**PC O-18:0_20:4**

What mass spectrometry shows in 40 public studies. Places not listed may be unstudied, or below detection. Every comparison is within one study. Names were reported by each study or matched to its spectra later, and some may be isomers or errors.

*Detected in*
  blood plasma (Homo sapiens) [5 studies]
  liver (Mus musculus) [4 studies]
  blood plasma (Mus musculus) [3 studies]
  left ventricle (Homo sapiens) [2 studies]
  MIA PaCa-2 cells (Homo sapiens) [2 studies]
  right ventricle (Ovis aries) [2 studies]
  1771 cells (Canis lupus familiaris) [1 study]
  17CM98 cells (Canis lupus familiaris) [1 study]
  Abram cells (Canis lupus familiaris) [1 study]
  Angus cells (Canis lupus familiaris) [1 study]
  Bliley cells (Canis lupus familiaris) [1 study]
  C2 cells (Canis lupus familiaris) [1 study]
  CML10C2 cells (Canis lupus familiaris) [1 study]
  CML6M cells (Canis lupus familiaris) [1 study]
  CMT12 cells (Canis lupus familiaris) [1 study]
  CMT27 cells (Canis lupus familiaris) [1 study]
  CTAC cells (Canis lupus familiaris) [1 study]
  Cindy-HSA cells (Canis lupus familiaris) [1 study]
  D17 cells (Canis lupus familiaris) [1 study]
  DH82 cells (Canis lupus familiaris) [1 study]
  Den-HSA cells (Canis lupus familiaris) [1 study]
  Gracie cells (Canis lupus familiaris) [1 study]
  HMPOS cells (Canis lupus familiaris) [1 study]
  Jones cells (Canis lupus familiaris) [1 study]
  Kinsey cells (Canis lupus familiaris) [1 study]
  McKinley cells (Canis lupus familiaris) [1 study]
  Moresco cells (Canis lupus familiaris) [1 study]
  Nike cells (Canis lupus familiaris) [1 study]
  OS24 cells (Canis lupus familiaris) [1 study]
  OSA8 cells (Canis lupus familiaris) [1 study]
  PARKS cells (Canis lupus familiaris) [1 study]
  SB cells (Canis lupus familiaris) [1 study]
  STSA-1 cells (Canis lupus familiaris) [1 study]
  Tyler1 cells (Canis lupus familiaris) [1 study]
  Tyler2 cells (Canis lupus familiaris) [1 study]
  Yamane cells (Canis lupus familiaris) [1 study]
  skeletal muscle (Danio rerio) [1 study]
  HEK293 cells (Homo sapiens) [1 study]
  K562 cells (Homo sapiens) [1 study]
  tongue (Homo sapiens) [1 study]
  dedifferentiated liposarcoma cells (Homo sapiens) [1 study]
  subcutaneous adipose tissue (Homo sapiens) [1 study]
  visceral adipose tissue (Homo sapiens) [1 study]
  A549 cells (Homo sapiens) [1 study]
  A549 cells (Homo sapiens with Rickettsia parkeri) [1 study]
  HCT116 spheroids (Homo sapiens) [1 study]
  HT-29 spheroids (Homo sapiens) [1 study]
  aortic valve (Homo sapiens) [1 study]
  U2OS cells (Homo sapiens) [1 study]
  PANC-1 cells (Homo sapiens) [1 study]
  RCC4 cells (Homo sapiens) [1 study]
  dorsolateral prefrontal cortex (Homo sapiens) [1 study]
  HT-1080 cells (Homo sapiens) [1 study]
  kidney (Mus musculus) [1 study]
  small intestine (Mus musculus) [1 study]
  testis (Mus musculus) [1 study]
  heart (Mus musculus) [1 study]
  embryonic fibroblasts (Mus musculus) [1 study]
  adipose tissue (Mus musculus) [1 study]
  heart ventricle (Mus musculus) [1 study]
  liver tumor (Mus musculus) [1 study]
  CD8+ T cells (Mus musculus) [1 study]
  bone marrow-derived macrophages (Mus musculus) [1 study]
  blood serum (Rattus norvegicus) [1 study]
  blood plasma (Rattus norvegicus) [1 study]

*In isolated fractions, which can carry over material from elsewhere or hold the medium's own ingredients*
  skeletal muscle, mitochondria (Homo sapiens) [1 study]
  kidney cortex, mitochondria (Rattus norvegicus) [1 study]

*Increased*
  calcific vs mildly diseased section [tricuspid aortic valve tissue from female patients with fibro-calcific aortic valve disease]: 1.6x (n=6)
  dnPI3K transgene (homozygous) vs non-transgenic, females [atria of approximately 20-week-old female FVB/N mice]: 1.6x (n=10)
  alkylglycerol diet vs standard chow, in dilated cardiomyopathy [blood plasma of 26-week-old female mice]: 8.4x (n=7)
  alkylglycerol diet vs standard chow, in non-transgenic mice [blood plasma of 26-week-old female mice]: 10x (n=11)
  alkylglycerol diet vs standard chow, in dilated cardiomyopathy [blood plasma of 26-week-old male mice]: 5.6x (n=8)
  cerulenin (IC50, 48 h) vs control [human HCT 116 colorectal cancer spheroids]: 3.9x (n=5)
  alkylglycerol diet vs standard chow, in dilated cardiomyopathy [ventricles of 26-week-old female mice]: 7.1x (n=7)
  alkylglycerol diet vs standard chow, in non-transgenic mice [ventricles of 26-week-old female mice]: 10x (n=11)
  alkylglycerol diet vs standard chow, in dilated cardiomyopathy [ventricles of 26-week-old male mice]: 4.6x (n=8)
  alkylglycerol diet vs standard chow, in non-transgenic mice [ventricles of 26-week-old male mice]: 11x (n=7)
  oral squamous cell carcinoma vs healthy contralateral tongue tissue [tongue epithelial tissue of oral cancer patients]: 2.2x (n=10)
  dimerizer (24 h) vs untreated [human U2OS osteosarcoma cells expressing Dmr-PERK]: 1.5x (n=3)

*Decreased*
  streptozotocin-induced diabetes (16 weeks) vs non-diabetic vehicle [blood plasma of adult male FVB/NJ mice]: 1.5x (n=6)
  diabetic kidney disease vs healthy control [blood plasma of adult human donors]: 1.5x (n=15)
  LPS plus IFNγ vs untreated [bone marrow-derived macrophages from mice]: 3.1x (n=4)
  phosphoethanolamine (1 day) vs control medium [activated OT-I CD8+ T cells from mice expanded in culture]: 5.8x (n=5)
  phosphoethanolamine (3 days) vs control medium [activated OT-I CD8+ T cells from mice expanded in culture]: 7.6x (n=5)
  phosphoethanolamine (5 days) vs control medium [activated OT-I CD8+ T cells from mice expanded in culture]: 10x (n=5)
  Fads2 knockout vs wild type [kidney of 8-10 week old male C57BL/6J mice]: 3.5x (n=3)
  Fads2 knockout vs wild type [small intestine of 8-10 week old male C57BL/6J mice]: 8.1x (n=3)
  Fads2 knockout vs wild type [testis of 8-10 week old male C57BL/6J mice]: 2.3x (n=3)